Title: XPO4 – Exportin 4 in Chlorocebus sabaeus

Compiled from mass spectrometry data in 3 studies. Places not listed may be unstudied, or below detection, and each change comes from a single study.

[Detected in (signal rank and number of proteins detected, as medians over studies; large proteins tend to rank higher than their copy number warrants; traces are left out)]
* Vero E6 cells; #2700 of 6100 (1 study)
* Vero E6 cells (Chlorocebus sabaeus with Severe acute respiratory syndrome coronavirus 2); #2900 of 5300 (2 studies, 2700 to 3100)
* COS-7 cells; #4500 of 7900 (1 study)